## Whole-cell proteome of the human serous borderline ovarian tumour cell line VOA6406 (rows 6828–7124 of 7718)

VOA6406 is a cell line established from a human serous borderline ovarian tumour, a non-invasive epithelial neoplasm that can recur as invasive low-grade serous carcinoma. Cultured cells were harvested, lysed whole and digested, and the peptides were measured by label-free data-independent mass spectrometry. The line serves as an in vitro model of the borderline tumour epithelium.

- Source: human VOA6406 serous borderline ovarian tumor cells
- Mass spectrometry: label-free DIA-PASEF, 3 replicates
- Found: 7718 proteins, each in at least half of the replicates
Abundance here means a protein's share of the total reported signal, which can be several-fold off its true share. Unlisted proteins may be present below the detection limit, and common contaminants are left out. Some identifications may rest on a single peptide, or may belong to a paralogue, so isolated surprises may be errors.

ZNF532 (Zinc finger protein 532): 7.2 ppm; MZT2B (Mitotic-spindle organizing protein 2B): 7.2 ppm; TADA3 (Transcriptional adapter 3): 7.2 ppm; ARID4A (AT-rich interactive domain-containing protein 4A): 7.2 ppm; BARD1 (BRCA1-associated RING domain protein 1): 7.2 ppm; AP4E1 (AP-4 complex subunit epsilon-1): 7.2 ppm; ZNF816 (Zinc finger protein 816): 7.2 ppm; PPT2 (Lysosomal thioesterase PPT2): 7.2 ppm; BCOR (BCL-6 corepressor): 7.2 ppm; SGK3 (Serine/threonine-protein kinase Sgk3): 7.2 ppm; TSC22D3 (TSC22 domain family protein 3): 7.2 ppm, detected in 2 of 3; CAMKMT (Calmodulin-lysine N-methyltransferase): 7.2 ppm, detected in 2 of 3; PPP2R3A (Serine/threonine-protein phosphatase 2A regulatory subunit B'' subunit alpha): 7.2 ppm; C2CD2L (Phospholipid transfer protein C2CD2L): 7.2 ppm; MICOS10 (MICOS complex subunit MIC10): 7.2 ppm; ODF2 (Outer dense fiber protein 2): 7.2 ppm; GPCPD1 (Glycerophosphocholine phosphodiesterase GPCPD1): 7.2 ppm; CPTP (Ceramide-1-phosphate transfer protein): 7.2 ppm; ATP9B (Probable phospholipid-transporting ATPase IIB): 7.2 ppm; VHL (von Hippel-Lindau disease tumor suppressor): 7.1 ppm; FCHSD1 (F-BAR and double SH3 domains protein 1): 7.1 ppm; IRAK1 (Interleukin-1 receptor-associated kinase 1): 7.1 ppm; SLC4A11 (Solute carrier family 4 member 11): 7.1 ppm, detected in 2 of 3; TGFBR1 (TGF-beta receptor type-1): 7.1 ppm.
RGS14 (Regulator of G-protein signaling 14): 7.1 ppm; TRMT61B (tRNA (adenine(58)-N(1))-methyltransferase, mitochondrial): 7.1 ppm; LONP2 (Lon protease homolog 2, peroxisomal): 7.1 ppm; APBB1 (Amyloid beta precursor protein binding family B member 1): 7.1 ppm; UQCC6 (Ubiquinol-cytochrome c reductase complex assembly factor 6): 7.1 ppm; SH3PXD2A (SH3 and PX domain-containing protein 2A): 7.1 ppm; CYGB (Cytoglobin): 7.1 ppm; SLC17A5 (Sialin): 7.1 ppm, detected in 2 of 3; ATP8B1 (Phospholipid-transporting ATPase IC): 7.1 ppm, detected in 2 of 3; SH3YL1 (SH3 domain-containing YSC84-like protein 1): 7 ppm; MSMO1 (Methylsterol monooxygenase 1): 7 ppm; UBL3 (Ubiquitin-like protein 3): 7 ppm; GALNT5 (Polypeptide N-acetylgalactosaminyltransferase 5): 7 ppm; SELENON (Selenoprotein N): 7 ppm; ZNF644 (Zinc finger protein 644): 7 ppm; ATL1 (Atlastin-1): 7 ppm; BDH1 (D-beta-hydroxybutyrate dehydrogenase, mitochondrial): 7 ppm; MINDY2 (Ubiquitin carboxyl-terminal hydrolase MINDY-2): 7 ppm; FDX2 (Ferredoxin-2, mitochondrial): 7 ppm; FMN2 (Formin-2): 7 ppm; FHOD3 (FH1/FH2 domain-containing protein 3): 6.9 ppm; TRAF3IP2 (E3 ubiquitin ligase TRAF3IP2): 6.9 ppm; TRAF6 (TNF receptor-associated factor 6): 6.9 ppm; TEC (Tyrosine-protein kinase Tec): 6.9 ppm.
TRIM41 (E3 ubiquitin-protein ligase TRIM41): 6.9 ppm; KAT5 (Histone acetyltransferase KAT5): 6.9 ppm; NFRKB (Nuclear factor related to kappa-B-binding protein): 6.9 ppm; CDCA7L (Cell division cycle-associated 7-like protein): 6.9 ppm; ICAM2 (Intercellular adhesion molecule 2): 6.9 ppm; KLF3 (Krueppel-like factor 3): 6.9 ppm, detected in 2 of 3; CHPF2 (Chondroitin sulfate glucuronyltransferase): 6.9 ppm, detected in 2 of 3; LCOR (Ligand-dependent corepressor): 6.9 ppm; ARRB1 (Beta-arrestin-1): 6.9 ppm; SLC25A21 (Mitochondrial 2-oxodicarboxylate carrier): 6.9 ppm; STXBP4 (Syntaxin-binding protein 4): 6.9 ppm; MTFR1L (Mitochondrial fission regulator 1-like): 6.9 ppm; TMEM134 (Transmembrane protein 134): 6.9 ppm; METAP1D (Methionine aminopeptidase 1D, mitochondrial): 6.9 ppm; DHRS2 (Dehydrogenase/reductase SDR family member 2, mitochondrial): 6.9 ppm; ANKIB1 (Ankyrin repeat and IBR domain-containing protein 1): 6.9 ppm; ROR1 (Inactive tyrosine-protein kinase transmembrane receptor ROR1): 6.8 ppm; GSTM2 (Glutathione S-transferase Mu 2): 6.8 ppm; C19orf12 (Protein C19orf12): 6.8 ppm; KDM3A (Lysine-specific demethylase 3A): 6.8 ppm; CCP110 (Centriolar coiled-coil protein of 110 kDa): 6.8 ppm; CPLANE1 (Ciliogenesis and planar polarity effector 1): 6.8 ppm; FAM234B (Protein FAM234B): 6.8 ppm; TBC1D20 (TBC1 domain family member 20): 6.8 ppm.
CHD6 (Chromodomain-helicase-DNA-binding protein 6): 6.8 ppm; DAXX (Death domain-associated protein 6): 6.8 ppm; YIPF3 (Protein YIPF3): 6.8 ppm; HOXB9 (Homeobox protein Hox-B9): 6.8 ppm; BPGM (Bisphosphoglycerate mutase): 6.8 ppm; AGTPBP1 (Cytosolic carboxypeptidase 1): 6.8 ppm; PLAUR (Urokinase plasminogen activator surface receptor): 6.8 ppm; NDEL1 (Nuclear distribution protein nudE-like 1): 6.8 ppm; RAC1 (Ras-related C3 botulinum toxin substrate 1): 6.8 ppm; KLHL12 (Kelch-like protein 12): 6.7 ppm; SIPA1L2 (Signal-induced proliferation-associated 1-like protein 2): 6.7 ppm; SH2B1 (SH2B adapter protein 1): 6.7 ppm; FKBP1B (Peptidyl-prolyl cis-trans isomerase FKBP1B): 6.7 ppm, detected in 2 of 3; HPS5 (BLOC-2 complex member HPS5): 6.7 ppm; OSBPL2 (Oxysterol-binding protein-related protein 2): 6.7 ppm; MCUB (Calcium uniporter regulatory subunit MCUb, mitochondrial): 6.7 ppm; EP400P1 (Putative EP400-like protein): 6.7 ppm; NRGN (Neurogranin): 6.7 ppm; LPIN2 (Phosphatidate phosphatase LPIN2): 6.7 ppm; JARID2 (Protein Jumonji): 6.7 ppm; REST (RE1-silencing transcription factor): 6.7 ppm; MBIP (MAP3K12-binding inhibitory protein 1): 6.6 ppm; DDHD1 (Phospholipase DDHD1): 6.6 ppm, detected in 2 of 3; MACIR (Macrophage immunometabolism regulator): 6.6 ppm.
PPP4R2 (Serine/threonine-protein phosphatase 4 regulatory subunit 2): 6.6 ppm; IMPACT (Protein IMPACT): 6.6 ppm; VASN (Vasorin): 6.6 ppm; LRRC42 (Leucine-rich repeat-containing protein 42): 6.6 ppm; CCDC92 (Coiled-coil domain-containing protein 92): 6.6 ppm; NAA20 (N-alpha-acetyltransferase 20): 6.6 ppm; RNF146 (E3 ubiquitin-protein ligase RNF146): 6.6 ppm; HOMER2 (Homer protein homolog 2): 6.6 ppm; ANKRD44 (Serine/threonine-protein phosphatase 6 regulatory ankyrin repeat subunit B): 6.6 ppm; ZNF703 (Zinc finger protein 703): 6.6 ppm; TXNDC15 (Thioredoxin domain-containing protein 15): 6.6 ppm; RAPGEF1 (Rap guanine nucleotide exchange factor 1): 6.6 ppm; ZMIZ2 (Zinc finger MIZ domain-containing protein 2): 6.6 ppm; OIP5 (Protein Mis18-beta): 6.6 ppm; SLC12A8 (Solute carrier family 12 member 8): 6.5 ppm; GPR180 (Integral membrane protein GPR180): 6.5 ppm; SENP8 (Sentrin-specific protease 8): 6.5 ppm, detected in 2 of 3; USP31 (Ubiquitin carboxyl-terminal hydrolase 31): 6.5 ppm; PPFIBP2 (Liprin-beta-2): 6.5 ppm, detected in 2 of 3; PLEKHM2 (Pleckstrin homology domain-containing family M member 2): 6.5 ppm; LRRC8D (Volume-regulated anion channel subunit LRRC8D): 6.5 ppm; PIK3CA (Phosphatidylinositol 4,5-bisphosphate 3-kinase catalytic subunit alpha isoform): 6.5 ppm; GAS6 (Growth arrest-specific protein 6): 6.5 ppm; RTEL1 (Regulator of telomere elongation helicase 1): 6.5 ppm.
MTRFR (Mitochondrial translation release factor in rescue): 6.5 ppm; KMT2C (Histone-lysine N-methyltransferase 2C): 6.5 ppm; HDAC3 (Histone deacetylase 3): 6.4 ppm; RNF187 (E3 ubiquitin-protein ligase RNF187): 6.4 ppm, detected in 2 of 3; METTL21A (Protein N-lysine methyltransferase METTL21A): 6.4 ppm; SSH2 (Protein phosphatase Slingshot homolog 2): 6.4 ppm; FRS2 (Fibroblast growth factor receptor substrate 2): 6.4 ppm; GK (Glycerol kinase): 6.4 ppm, detected in 2 of 3; ACBD7 (Acyl-CoA-binding domain-containing protein 7): 6.4 ppm; ADSS1 (Adenylosuccinate synthetase isozyme 1): 6.4 ppm; NECTIN3 (Nectin-3): 6.4 ppm; RAMAC (RNA guanine-N7 methyltransferase activating subunit): 6.4 ppm; BTN2A1 (Butyrophilin subfamily 2 member A1): 6.4 ppm; TMC6 (Transmembrane channel-like protein 6): 6.4 ppm; ZFAND2B (AN1-type zinc finger protein 2B): 6.4 ppm; RETREG1 (Reticulophagy regulator 1): 6.4 ppm; HILPDA (Hypoxia-inducible lipid droplet-associated protein): 6.4 ppm; SAMD4B (Protein Smaug homolog 2): 6.4 ppm; ITFG1 (T-cell immunomodulatory protein): 6.3 ppm; TSPAN14 (Tetraspanin-14): 6.3 ppm; LENG8 (Leukocyte receptor cluster member 8): 6.3 ppm; TRIM38 (E3 ubiquitin-protein ligase TRIM38): 6.3 ppm; ATG4A (Cysteine protease ATG4A): 6.3 ppm; OTUB2 (Ubiquitin thioesterase OTUB2): 6.3 ppm.
ADGRL2 (Adhesion G protein-coupled receptor L2): 6.3 ppm; PRKAR2B (cAMP-dependent protein kinase type II-beta regulatory subunit): 6.3 ppm; RFWD3 (E3 ubiquitin-protein ligase RFWD3): 6.3 ppm; MBP (Myelin basic protein): 6.3 ppm, detected in 2 of 3; SRGAP3 (SLIT-ROBO Rho GTPase-activating protein 3): 6.3 ppm, detected in 2 of 3; TNK1 (Non-receptor tyrosine-protein kinase TNK1): 6.3 ppm, detected in 2 of 3; PAPOLG (Poly(A) polymerase gamma): 6.3 ppm; TINF2 (TERF1-interacting nuclear factor 2): 6.3 ppm; ZBTB21 (Zinc finger and BTB domain-containing protein 21): 6.3 ppm; ID1 (DNA-binding protein inhibitor ID-1): 6.3 ppm; RAPGEF2 (Rap guanine nucleotide exchange factor 2): 6.3 ppm; FAM110C (Protein FAM110C): 6.2 ppm; ISG20 (Interferon-stimulated gene 20 kDa protein): 6.2 ppm; SNX13 (Sorting nexin-13): 6.2 ppm; CERCAM (Inactive glycosyltransferase 25 family member 3): 6.2 ppm; C9orf85 (Uncharacterized protein C9orf85): 6.2 ppm; MVB12B (Multivesicular body subunit 12B): 6.2 ppm; KIAA2013 (Uncharacterized protein KIAA2013): 6.2 ppm; SLC9A1 (Sodium/hydrogen exchanger 1): 6.2 ppm; PTPRS (Receptor-type tyrosine-protein phosphatase S): 6.2 ppm; CFAP97 (Cilia- and flagella-associated protein 97): 6.2 ppm; IRF5 (Interferon regulatory factor 5): 6.2 ppm; SMAD2 (Mothers against decapentaplegic homolog 2): 6.2 ppm; ENTPD6 (Ectonucleoside triphosphate diphosphohydrolase 6): 6.2 ppm.
MCUR1 (Mitochondrial calcium uniporter regulator 1): 6.2 ppm; COMMD6 (COMM domain-containing protein 6): 6.2 ppm; SYNGR1 (Synaptogyrin-1): 6.2 ppm; AMACR (Alpha-methylacyl-CoA racemase): 6.2 ppm; DYM (Dymeclin): 6.2 ppm; PKIB (cAMP-dependent protein kinase inhibitor beta): 6.1 ppm; WDFY3 (WD repeat and FYVE domain-containing protein 3): 6.1 ppm, detected in 2 of 3; FBRS (Probable fibrosin-1): 6.1 ppm; RAD51 (DNA repair protein RAD51 homolog 1): 6.1 ppm; DAAM1 (Disheveled-associated activator of morphogenesis 1): 6.1 ppm, detected in 2 of 3; PRRX2 (Paired mesoderm homeobox protein 2): 6.1 ppm; TMEM123 (Porimin): 6.1 ppm; KMT5B (Histone-lysine N-methyltransferase KMT5B): 6.1 ppm, detected in 2 of 3; KIF13A (Kinesin-like protein KIF13A): 6.1 ppm; GCDH (Glutaryl-CoA dehydrogenase, mitochondrial): 6.1 ppm; PPDPF (Pancreatic progenitor cell differentiation and proliferation factor): 6.1 ppm; NLRP1 (NACHT, LRR and PYD domains-containing protein 1): 6.1 ppm; GZF1 (GDNF-inducible zinc finger protein 1): 6.1 ppm; PTCD2 (Pentatricopeptide repeat-containing protein 2, mitochondrial): 6.1 ppm; CDC42EP4 (Cdc42 effector protein 4): 6.1 ppm; LIN9 (Protein lin-9 homolog): 6.1 ppm; PLEKHN1 (Pleckstrin homology domain-containing family N member 1): 6 ppm; PIK3C2B (Phosphatidylinositol 4-phosphate 3-kinase C2 domain-containing subunit beta): 6 ppm; GCAT (2-amino-3-ketobutyrate coenzyme A ligase, mitochondrial): 6 ppm.
CDH4 (Cadherin-4): 6 ppm; ALKBH1 (Nucleic acid dioxygenase ALKBH1): 6 ppm; LIAS (Lipoyl synthase, mitochondrial): 6 ppm; POMGNT1 (Protein O-linked-mannose beta-1,2-N-acetylglucosaminyltransferase 1): 6 ppm, detected in 2 of 3; FAM219A (Protein FAM219A): 6 ppm; BCKDHB (2-oxoisovalerate dehydrogenase subunit beta, mitochondrial): 6 ppm; CDK14 (Cyclin-dependent kinase 14): 6 ppm; SRP19 (Signal recognition particle 19 kDa protein): 6 ppm; GDPGP1 (GDP-D-glucose phosphorylase 1): 6 ppm; ZFAND5 (AN1-type zinc finger protein 5): 6 ppm; LDHAL6B (L-lactate dehydrogenase A-like 6B): 6 ppm; FHIP2B (FHF complex subunit HOOK-interacting protein 2B): 6 ppm; PIP4P2 (Type 2 phosphatidylinositol 4,5-bisphosphate 4-phosphatase): 5.9 ppm; RCBTB1 (RCC1 and BTB domain-containing protein 1): 5.9 ppm; SFMBT1 (Scm-like with four MBT domains protein 1): 5.9 ppm; SEZ6L2 (Seizure 6-like protein 2): 5.9 ppm; ARL6IP6 (ADP-ribosylation factor-like protein 6-interacting protein 6): 5.9 ppm, detected in 2 of 3; MAGED1 (Melanoma-associated antigen D1): 5.9 ppm; FZR1 (Fizzy-related protein homolog): 5.9 ppm; ABHD17B (Alpha/beta hydrolase domain-containing protein 17B): 5.9 ppm; RBM4 (RNA-binding protein 4): 5.9 ppm; PAN3 (PAN2-PAN3 deadenylation complex subunit PAN3): 5.9 ppm; DCAF16 (DDB1- and CUL4-associated factor 16): 5.9 ppm; EYA3 (Protein phosphatase EYA3): 5.9 ppm.
WDCP (WD repeat and coiled-coil-containing protein): 5.9 ppm; PDZK1IP1 (PDZK1-interacting protein 1): 5.9 ppm; BMP1 (Bone morphogenetic protein 1): 5.9 ppm; CYP20A1 (Cytochrome P450 20A1): 5.8 ppm; DAZAP1 (DAZ-associated protein 1): 5.8 ppm; OSBPL6 (Oxysterol-binding protein-related protein 6): 5.8 ppm; ARAP2 (Arf-GAP with Rho-GAP domain, ANK repeat and PH domain-containing protein 2): 5.8 ppm; CSNK1G2 (Casein kinase I isoform gamma-2): 5.8 ppm; ZNF608 (Zinc finger protein 608): 5.8 ppm; KCNMA1 (Calcium-activated potassium channel subunit alpha-1): 5.8 ppm; CDR2L (Cerebellar degeneration-related protein 2-like): 5.8 ppm; ZNF724 (Zinc finger protein 724): 5.8 ppm; HPSE (Heparanase): 5.8 ppm; UBE2E1 (Ubiquitin-conjugating enzyme E2 E1): 5.8 ppm; GTPBP2 (GTP-binding protein 2): 5.8 ppm; AP5S1 (AP-5 complex subunit sigma-1): 5.8 ppm; ESS2 (Splicing factor ESS-2 homolog): 5.8 ppm; OAS1 (2'-5'-oligoadenylate synthase 1): 5.8 ppm; UVSSA (UV-stimulated scaffold protein A): 5.8 ppm; CENPE (Centromere-associated protein E): 5.8 ppm; POT1 (Protection of telomeres protein 1): 5.8 ppm; CPM (Carboxypeptidase M): 5.8 ppm; POLR3B (DNA-directed RNA polymerase III subunit RPC2): 5.8 ppm; CKS1B (Cyclin-dependent kinases regulatory subunit 1): 5.8 ppm.
SLCO3A1 (Solute carrier organic anion transporter family member 3A1): 5.8 ppm; ELOVL5 (Very long chain fatty acid elongase 5): 5.7 ppm; TSR2 (Pre-rRNA-processing protein TSR2 homolog): 5.7 ppm, detected in 2 of 3; PSRC1 (Proline/serine-rich coiled-coil protein 1): 5.7 ppm; CDKN1C (Cyclin-dependent kinase inhibitor 1C): 5.7 ppm; CENPH (Centromere protein H): 5.7 ppm; SEL1L3 (Protein sel-1 homolog 3): 5.7 ppm; ATF6 (Cyclic AMP-dependent transcription factor ATF-6 alpha): 5.7 ppm; CYP2U1 (Cytochrome P450 2U1): 5.7 ppm; NAT9 (Alpha/beta-tubulin-N-acetyltransferase 9): 5.7 ppm; MICOS13 (MICOS complex subunit MIC13): 5.7 ppm, detected in 2 of 3; NCOA4 (Nuclear receptor coactivator 4): 5.7 ppm; SULF2 (Extracellular sulfatase Sulf-2): 5.7 ppm; TWNK (Twinkle mtDNA helicase): 5.7 ppm; MARVELD2 (MARVEL domain-containing protein 2): 5.7 ppm; GSPT2 (Eukaryotic peptide chain release factor GTP-binding subunit ERF3B): 5.7 ppm; OCC1 (Overexpressed in colon carcinoma 1 protein): 5.7 ppm; EPS8L3 (Epidermal growth factor receptor kinase substrate 8-like protein 3): 5.6 ppm; POLR3D (DNA-directed RNA polymerase III subunit RPC4): 5.6 ppm, detected in 2 of 3; EHF (ETS homologous factor): 5.6 ppm; MND1 (Meiotic nuclear division protein 1 homolog): 5.6 ppm; GPATCH2L (G patch domain-containing protein 2-like): 5.6 ppm; STAMBPL1 (AMSH-like protease): 5.6 ppm; SMPDL3A (Cyclic GMP-AMP phosphodiesterase SMPDL3A): 5.6 ppm.
FGFR1 (Fibroblast growth factor receptor 1): 5.6 ppm, detected in 2 of 3; GRAMD4 (GRAM domain-containing protein 4): 5.6 ppm; TMOD2 (Tropomodulin-2): 5.6 ppm; NCOA7 (Nuclear receptor coactivator 7): 5.6 ppm; CEP250 (Centrosome-associated protein CEP250): 5.5 ppm; PPM1H (Protein phosphatase 1H): 5.5 ppm; DCAF5 (DDB1- and CUL4-associated factor 5): 5.5 ppm; ARMC5 (Armadillo repeat-containing protein 5): 5.5 ppm; GTF3C6 (General transcription factor 3C polypeptide 6): 5.5 ppm; FIZ1 (Flt3-interacting zinc finger protein 1): 5.5 ppm; GPBP1 (Vasculin): 5.5 ppm; ZNF324 (Zinc finger protein 324A): 5.5 ppm, detected in 2 of 3; MLST8 (Target of rapamycin complex subunit LST8): 5.5 ppm; ZNF330 (Zinc finger protein 330): 5.5 ppm; CASP8AP2 (CASP8-associated protein 2): 5.5 ppm; PPCDC (Phosphopantothenoylcysteine decarboxylase): 5.5 ppm; FBXW5 (F-box/WD repeat-containing protein 5): 5.5 ppm; RLF (Zinc finger protein Rlf): 5.5 ppm; SEMA3F (Semaphorin-3F): 5.5 ppm; NBEA (Neurobeachin): 5.5 ppm; BRAF (Serine/threonine-protein kinase B-raf): 5.5 ppm; EXPH5 (Exophilin-5): 5.5 ppm; FBXL8 (F-box/LRR-repeat protein 8): 5.4 ppm; CCNE1 (G1/S-specific cyclin-E1): 5.4 ppm.
SNX21 (Sorting nexin-21): 5.4 ppm; CLCN3 (H(+)/Cl(-) exchange transporter 3): 5.4 ppm, detected in 2 of 3; IGSF3 (Immunoglobulin superfamily member 3): 5.4 ppm; SUV39H1 (Histone-lysine N-methyltransferase SUV39H1): 5.4 ppm; WNK2 (Serine/threonine-protein kinase WNK2): 5.4 ppm; RPP40 (Ribonuclease P protein subunit p40): 5.4 ppm; SHANK1 (SH3 and multiple ankyrin repeat domains protein 1): 5.4 ppm; VCF1 (Protein VCF1): 5.4 ppm; WDR59 (GATOR2 complex protein WDR59): 5.4 ppm.